# ATG12 knockout versus wild type in human H9-derived induced neurons at day 12 (rows 1–257 of 1030)

Induced neurons were generated from H9 human embryonic stem cells by NGN2 expression and analysed at day 12, comparing wild-type cells with cells lacking ATG12. ATG12 forms a conjugate with ATG5 that, together with ATG16L1, attaches LC3/GABARAP proteins to forming autophagosomes, so its loss shuts down canonical autophagy. This serves as a reference for proteins stabilized when autophagy is blocked during neuronal conversion.

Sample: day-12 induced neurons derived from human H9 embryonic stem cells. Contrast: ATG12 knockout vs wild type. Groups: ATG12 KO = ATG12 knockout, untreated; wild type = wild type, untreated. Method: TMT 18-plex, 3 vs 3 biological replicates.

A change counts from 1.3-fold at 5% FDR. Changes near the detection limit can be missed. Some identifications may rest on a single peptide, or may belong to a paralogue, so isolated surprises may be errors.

Of 5860 proteins tested, 660 were higher and 370 lower in “ATG12 KO” than in “wild type”.

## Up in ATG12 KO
gene	description	factor	replicates agreeing
TINAGL1	Tubulointerstitial nephritis antigen-like	10×	3/3
LAMA1	Laminin subunit alpha-1	9×	3/3
BCKDHB	2-oxoisovalerate dehydrogenase subunit beta, mitochondrial	7.6×	3/3
COL4A2	Collagen alpha-2(IV) chain	7.2×	3/3
RPS27A	Ubiquitin-ribosomal protein eS31 fusion protein	5.9×	3/3
SRSF3	Serine/arginine-rich splicing factor 3	5.8×	3/3
CALCOCO1	Calcium-binding and coiled-coil domain-containing protein 1	4.7×	3/3
PRKAR1A	cAMP-dependent protein kinase type I-alpha regulatory subunit	4.7×	3/3
ANKRD46	Ankyrin repeat domain-containing protein 46	4.6×	3/3
LAMB1	Laminin subunit beta-1	4.6×	3/3
RPL12	Large ribosomal subunit protein uL11	4.5×	3/3
FABP5	Fatty acid-binding protein 5	4.4×	3/3
MRTO4	mRNA turnover protein 4 homolog	4.3×	3/3
GNB1	Guanine nucleotide-binding protein G(I)/G(S)/G(T) subunit beta-1	4.1×	3/3
LAMC1	Laminin subunit gamma-1	4.1×	3/3
ACAP3	Arf-GAP with coiled-coil, ANK repeat and PH domain-containing protein 3	4.1×	3/3
GNPAT	Dihydroxyacetone phosphate acyltransferase	3.8×	3/3
SNRPD3	Small nuclear ribonucleoprotein Sm D3	3.7×	3/3
NUDT4	Diphosphoinositol polyphosphate phosphohydrolase 2	3.7×	3/3
FN1	Fibronectin	3.3×	3/3
TMX1	Thioredoxin-related transmembrane protein 1	3.2×	3/3
CCDC82	Coiled-coil domain-containing protein 82	3.2×	3/3
CEP131	Centrosomal protein of 131 kDa	3.1×	3/3
GNB2	Guanine nucleotide-binding protein G(I)/G(S)/G(T) subunit beta-2	3×	3/3
INCENP	Inner centromere protein	3×	3/3
GABARAPL2	Gamma-aminobutyric acid receptor-associated protein-like 2	3×	3/3
RPL10	Large ribosomal subunit protein uL16	3×	3/3
PCDHGB7	Protocadherin gamma-B7	2.9×	3/3
TUBA1A	Tubulin alpha-1A chain	2.7×	3/3
AKAP11	A-kinase anchor protein 11	2.7×	3/3
PTRH2	Peptidyl-tRNA hydrolase 2, mitochondrial	2.7×	3/3
GLRX2	Glutaredoxin-2, mitochondrial	2.7×	3/3
ECH1	Delta(3,5)-Delta(2,4)-dienoyl-CoA isomerase, mitochondrial	2.6×	3/3
CAAP1	Caspase activity and apoptosis inhibitor 1	2.6×	3/3
PRKCG	Protein kinase C gamma type	2.6×	3/3
TMEM120B	Transmembrane protein 120B	2.6×	3/3
CAT	Catalase	2.6×	3/3
NID1	Nidogen-1	2.6×	3/3
PCBP3	Poly(rC)-binding protein 3	2.5×	3/3
SEC61B	Protein transport protein Sec61 subunit beta	2.5×	3/3
GNB4	Guanine nucleotide-binding protein subunit beta-4	2.5×	3/3
OCIAD2	OCIA domain-containing protein 2	2.5×	3/3
MTAP	S-methyl-5'-thioadenosine phosphorylase	2.5×	3/3
IFT27	Intraflagellar transport protein 27 homolog	2.5×	3/3
HINT1	Adenosine 5'-monophosphoramidase HINT1	2.4×	3/3
TAX1BP1	Tax1-binding protein 1	2.4×	3/3
HSPG2	Basement membrane-specific heparan sulfate proteoglycan core protein	2.4×	3/3
OPA1	Dynamin-like GTPase OPA1, mitochondrial	2.4×	3/3
PCM1	Pericentriolar material 1 protein	2.4×	3/3
PPP1CB	Serine/threonine-protein phosphatase PP1-beta catalytic subunit	2.3×	3/3
HS2ST1	Heparan sulfate 2-O-sulfotransferase 1	2.3×	3/3
NDUFS6	NADH dehydrogenase [ubiquinone] iron-sulfur protein 6, mitochondrial	2.3×	3/3
RHOA	Transforming protein RhoA	2.3×	3/3
CPOX	Oxygen-dependent coproporphyrinogen-III oxidase, mitochondrial	2.3×	3/3
RPS12	Small ribosomal subunit protein eS12	2.3×	3/3
GLG1	Golgi apparatus protein 1	2.3×	3/3
CDK4	Cyclin-dependent kinase 4	2.3×	3/3
HSPA2	Heat shock-related 70 kDa protein 2	2.2×	3/3
SCFD2	Sec1 family domain-containing protein 2	2.2×	3/3
UBE2R2	Ubiquitin-conjugating enzyme E2 R2	2.2×	3/3
GLUL	Glutamine synthetase	2.2×	3/3
BPNT2	Golgi-resident adenosine 3',5'-bisphosphate 3'-phosphatase	2.2×	3/3
PRKACB	cAMP-dependent protein kinase catalytic subunit beta	2.2×	3/3
HLA-A	HLA class I histocompatibility antigen, A alpha chain	2.2×	3/3
NID2	Nidogen-2	2.2×	3/3
CALCOCO2	Calcium-binding and coiled-coil domain-containing protein 2	2.2×	3/3
SLC12A7	Solute carrier family 12 member 7	2.1×	3/3
NXT1	NTF2-related export protein 1	2.1×	3/3
TEX264	Testis-expressed protein 264	2.1×	3/3
MRPL18	Large ribosomal subunit protein uL18m	2.1×	3/3
RAB3A	Ras-related protein Rab-3A	2.1×	3/3
ANXA4	Annexin A4	2.1×	3/3
STK26	Serine/threonine-protein kinase 26	2.1×	3/3
PRKACA	cAMP-dependent protein kinase catalytic subunit alpha	2.1×	3/3
DPYD	Dihydropyrimidine dehydrogenase [NADP(+)]	2.1×	3/3
C6orf47	Uncharacterized protein C6orf47	2.1×	3/3
SPRYD4	SPRY domain-containing protein 4	2.1×	3/3
WFIKKN1	WAP, Kazal, immunoglobulin, Kunitz and NTR domain-containing protein 1	2.1×	3/3
GALNT7	N-acetylgalactosaminyltransferase 7	2.1×	3/3
RACK1	Small ribosomal subunit protein RACK1	2×	3/3
DDOST	Dolichyl-diphosphooligosaccharide--protein glycosyltransferase 48 kDa subunit	2×	3/3
RHOB	Rho-related GTP-binding protein RhoB	2×	3/3
AKT1S1	Proline-rich AKT1 substrate 1	2×	3/3
LOXL2	Lysyl oxidase homolog 2	2×	3/3
TNC	Tenascin	2×	3/3
RELL1	RELT-like protein 1	2×	3/3
ATG4A	Cysteine protease ATG4A	2×	3/3
EIF2B3	Translation initiation factor eIF2B subunit gamma	2×	3/3
HLA-C	HLA class I histocompatibility antigen, C alpha chain	2×	3/3
UST	Uronyl 2-sulfotransferase	2×	3/3
GCA	Grancalcin	2×	3/3
ALDH1A1	Aldehyde dehydrogenase 1A1	2×	3/3
OTULIN	Ubiquitin thioesterase otulin	2×	3/3
SUCLA2	Succinate--CoA ligase [ADP-forming] subunit beta, mitochondrial	2×	3/3
ATP5F1C	ATP synthase F(1) complex subunit gamma, mitochondrial	2×	3/3
HSD17B4	Peroxisomal multifunctional enzyme type 2	1.9×	3/3
GLA	Alpha-galactosidase A	1.9×	3/3
SNX7	Sorting nexin-7	1.9×	3/3
ABCD2	ATP-binding cassette sub-family D member 2	1.9×	3/3
SLC35B2	Adenosine 3'-phospho 5'-phosphosulfate transporter 1	1.9×	3/3
CTSB	Cathepsin B	1.9×	3/3
DSTN	Destrin	1.9×	3/3
NADK2	NAD kinase 2, mitochondrial	1.9×	3/3
UBE2S	Ubiquitin-conjugating enzyme E2 S	1.9×	3/3
U2AF1	Splicing factor U2AF 35 kDa subunit	1.9×	3/3
TMEM106B	Transmembrane protein 106B	1.9×	3/3
PSMA6	Proteasome subunit alpha type-6	1.9×	3/3
ZDHHC13	Palmitoyltransferase ZDHHC13	1.9×	3/3
MCTS1	Malignant T-cell-amplified sequence 1	1.9×	3/3
DPYS	Dihydropyrimidinase	1.9×	3/3
TM9SF4	Transmembrane 9 superfamily member 4	1.9×	3/3
MAPKAP1	Target of rapamycin complex 2 subunit MAPKAP1	1.9×	3/3
RPS16	Small ribosomal subunit protein uS9	1.9×	3/3
PGK2	Phosphoglycerate kinase 2	1.9×	3/3
OAT	Ornithine aminotransferase, mitochondrial	1.9×	3/3
MRPS25	Small ribosomal subunit protein mS25	1.9×	3/3
ZFHX3	Zinc finger homeobox protein 3	1.9×	3/3
POMK	Protein O-mannose kinase	1.9×	3/3
RDX	Radixin	1.9×	3/3
CD151	CD151 antigen	1.9×	3/3
ATP2B1	Plasma membrane calcium-transporting ATPase 1	1.9×	3/3
ABHD6	Monoacylglycerol lipase ABHD6	1.8×	3/3
M6PR	Cation-dependent mannose-6-phosphate receptor	1.8×	3/3
SEC13	Protein SEC13 homolog	1.8×	3/3
SPC25	Kinetochore protein Spc25	1.8×	3/3
MELTF	Melanotransferrin	1.8×	3/3
MINPP1	Multiple inositol polyphosphate phosphatase 1	1.8×	3/3
CLIC4	Chloride intracellular channel protein 4	1.8×	3/3
CDH13	Cadherin-13	1.8×	3/3

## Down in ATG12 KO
gene	name	factor	replicates agreeing
PPP3R1	Calcineurin subunit B type 1	3.8×	3/3
ATG16L1	Autophagy-related protein 16-1	3.2×	3/3
C12orf57	Protein C10	2.8×	3/3
MYCBP	c-Myc-binding protein	2.6×	3/3
COX5B	Cytochrome c oxidase subunit 5B, mitochondrial	2.6×	3/3
PTMS	Parathymosin	2.5×	3/3
PTMA	Prothymosin alpha	2.5×	3/3
RB1CC1	RB1-inducible coiled-coil protein 1	2.4×	3/3
CDKN2AIPNL	CDKN2AIP N-terminal-like protein	2.4×	3/3
SCG2	Secretogranin-2	2.3×	3/3
MTPN	Myotrophin	2.3×	3/3
JPT2	Jupiter microtubule associated homolog 2	2.2×	3/3
NOL3	Nucleolar protein 3	2.2×	3/3
DBI	Acyl-CoA-binding protein	2.1×	3/3
COX5A	Cytochrome c oxidase subunit 5A, mitochondrial	2.1×	3/3
PEA15	Astrocytic phosphoprotein PEA-15	2.1×	3/3
TCEAL1	Transcription elongation factor A protein-like 1	2.1×	3/3
STMN1	Stathmin	2.1×	3/3
PFDN1	Prefoldin subunit 1	2.1×	3/3
JPT1	Jupiter microtubule associated homolog 1	2×	3/3
NUCKS1	Nuclear ubiquitous casein and cyclin-dependent kinase substrate 1	2×	3/3
HEXIM1	Protein HEXIM1	2×	3/3
ATG5	Autophagy protein 5	1.9×	3/3
KIAA1143	Uncharacterized protein KIAA1143	1.9×	3/3
TCEAL5	Transcription elongation factor A protein-like 5	1.9×	3/3
HDGF	Hepatoma-derived growth factor	1.9×	3/3
ENSA	Alpha-endosulfine	1.9×	3/3
ISL1	Insulin gene enhancer protein ISL-1	1.9×	3/3
HEBP2	Heme-binding protein 2	1.8×	3/3
TIMM8B	Mitochondrial import inner membrane translocase subunit Tim8 B	1.8×	3/3
MCRIP1	Mapk-regulated corepressor-interacting protein 1	1.8×	3/3
NUCB1	Nucleobindin-1	1.8×	3/3
RAB2A	Ras-related protein Rab-2A	1.8×	3/3
SUMO3	Small ubiquitin-related modifier 3	1.8×	3/3
CIAO2B	Cytosolic iron-sulfur assembly component 2B	1.8×	3/3
CRABP1	Cellular retinoic acid-binding protein 1	1.8×	3/3
CTNNBIP1	Beta-catenin-interacting protein 1	1.8×	3/3
NEDD8-MDP1	E9PL57_HUMAN Protein NEDD8-MDP1	1.8×	3/3
HYPK	Huntingtin-interacting protein K	1.8×	3/3
SET	Protein SET	1.8×	3/3
HMGB2	High mobility group protein B2	1.8×	3/3
ANP32A	Acidic leucine-rich nuclear phosphoprotein 32 family member A	1.8×	3/3
SMAP	Small acidic protein	1.8×	3/3
ATOX1	Copper transport protein ATOX1	1.8×	3/3
LSM5	U6 snRNA-associated Sm-like protein LSm5	1.8×	3/3
ENGASE	Cytosolic endo-beta-N-acetylglucosaminidase	1.7×	3/3
SOX5	Transcription factor SOX-5	1.7×	3/3
ULK2	Serine/threonine-protein kinase ULK2	1.7×	3/3
BCL9L	B-cell CLL/lymphoma 9-like protein	1.7×	3/3
DAP	Death-associated protein 1	1.7×	3/3
CFDP1	Craniofacial development protein 1	1.7×	3/3
BCL9	B-cell CLL/lymphoma 9 protein	1.7×	3/3
NCS1	Neuronal calcium sensor 1	1.7×	3/3
ARL6IP4	ADP-ribosylation factor-like protein 6-interacting protein 4	1.7×	3/3
UBXN7	UBX domain-containing protein 7	1.7×	3/3
BAG4	BAG family molecular chaperone regulator 4	1.7×	3/3
ANP32B	Acidic leucine-rich nuclear phosphoprotein 32 family member B	1.7×	3/3
TIMM10	Mitochondrial import inner membrane translocase subunit Tim10	1.7×	3/3
GSKIP	GSK3B-interacting protein	1.6×	3/3
CD99L2	CD99 antigen-like protein 2	1.6×	3/3
AUTS2	Autism susceptibility gene 2 protein	1.6×	3/3
MAP6	Microtubule-associated protein 6	1.6×	3/3
BASP1	Brain acid soluble protein 1	1.6×	3/3
PALM	Paralemmin-1	1.6×	3/3
LDB1	LIM domain-binding protein 1	1.6×	3/3
SSB	Lupus La protein	1.6×	3/3
DUS3L	tRNA-dihydrouridine(47) synthase [NAD(P)(+)]-like	1.6×	3/3
PPP1R14B	Protein phosphatase 1 regulatory subunit 14B	1.6×	3/3
NCOA3	Nuclear receptor coactivator 3	1.6×	3/3
ZIC2	Zinc finger protein ZIC 2	1.6×	3/3
PPP4R2	Serine/threonine-protein phosphatase 4 regulatory subunit 2	1.6×	3/3
EEIG2	EEIG family member 2	1.6×	3/3
RANBP3	Ran-binding protein 3	1.6×	3/3
CALM1	CALM_HUMAN Calmodulin	1.6×	3/3
POU3F2	POU domain, class 3, transcription factor 2	1.6×	3/3
TSSC4	U5 small nuclear ribonucleoprotein TSSC4	1.6×	3/3
S100A11	Protein S100-A11	1.6×	3/3
PPP1R14A	Protein phosphatase 1 regulatory subunit 14A	1.6×	3/3
NFATC2IP	NFATC2-interacting protein	1.6×	3/3
CASKIN2	Caskin-2	1.6×	3/3
GTF2E1	General transcription factor IIE subunit 1	1.6×	3/3
SPAG7	Sperm-associated antigen 7	1.6×	3/3
UBA2	SUMO-activating enzyme subunit 2	1.6×	3/3
PDCD5	Programmed cell death protein 5	1.6×	3/3
HMGB1	High mobility group protein B1	1.6×	3/3
RAB2B	Ras-related protein Rab-2B	1.6×	3/3
PRKG1	cGMP-dependent protein kinase 1	1.6×	3/3
CGGBP1	CGG triplet repeat-binding protein 1	1.6×	3/3
PPP1R2	Protein phosphatase inhibitor 2	1.6×	3/3
OPTN	Optineurin	1.5×	3/3
EDF1	Endothelial differentiation-related factor 1	1.5×	3/3
NASP	Nuclear autoantigenic sperm protein	1.5×	3/3
RADIL	Ras-associating and dilute domain-containing protein	1.5×	3/3
DCPS	m7GpppX diphosphatase	1.5×	3/3
POLR2D	DNA-directed RNA polymerase II subunit RPB4	1.5×	3/3
PCNP	PEST proteolytic signal-containing nuclear protein	1.5×	3/3
PHF21B	PHD finger protein 21B	1.5×	3/3
TRIR	Telomerase RNA component interacting RNase	1.5×	3/3
TCEA1	Transcription elongation factor A protein 1	1.5×	3/3
RTF1	RNA polymerase-associated protein RTF1 homolog	1.5×	3/3
SCG3	Secretogranin-3	1.5×	3/3
BROX	BRO1 domain-containing protein BROX	1.5×	3/3
UCHL3	Ubiquitin carboxyl-terminal hydrolase isozyme L3	1.5×	3/3
RNF220	E3 ubiquitin-protein ligase RNF220	1.5×	3/3
HPCA	Neuron-specific calcium-binding protein hippocalcin	1.5×	3/3
CUTA	Protein CutA	1.5×	3/3
RBM12	RNA-binding protein 12	1.5×	3/3
NRGN	Neurogranin	1.5×	3/3
DNAJC8	DnaJ homolog subfamily C member 8	1.5×	3/3
RGS10	Regulator of G-protein signaling 10	1.5×	3/3
ILKAP	Integrin-linked kinase-associated serine/threonine phosphatase 2C	1.5×	3/3
PHAX	Phosphorylated adapter RNA export protein	1.5×	3/3
SOX11	Transcription factor SOX-11	1.5×	3/3
HLTF	Helicase-like transcription factor	1.5×	3/3
YBX3	Y-box-binding protein 3	1.5×	3/3
NUDCD1	NudC domain-containing protein 1	1.5×	3/3
HIRIP3	HIRA-interacting protein 3	1.5×	3/3
TNRC6A	Trinucleotide repeat-containing gene 6A protein	1.5×	3/3
NCOA2	Nuclear receptor coactivator 2	1.5×	3/3
TXN	Thioredoxin	1.5×	3/3
FIGNL2	Fidgetin-like protein 2	1.5×	3/3
TBCA	Tubulin-specific chaperone A	1.5×	3/3
VGF	Neurosecretory protein VGF	1.5×	3/3
LUC7L	Putative RNA-binding protein Luc7-like 1	1.5×	3/3
PSAP	Prosaposin	1.5×	3/3
REM2	GTP-binding protein REM 2	1.5×	3/3
UBE2G1	Ubiquitin-conjugating enzyme E2 G1	1.5×	3/3
NFYA	Nuclear transcription factor Y subunit alpha	1.5×	3/3

ATG16L1 and ATG5, partners of ATG12 in the conjugation complex, are lower, while the autophagy receptor CALCOCO1 and the ATG8-family protein GABARAPL2 accumulate. The basement-membrane proteins laminins, collagen IV and TINAGL1 show some of the largest increases; laminin and collagen IV are also major components of the Matrigel coating. ER proteins rise overall.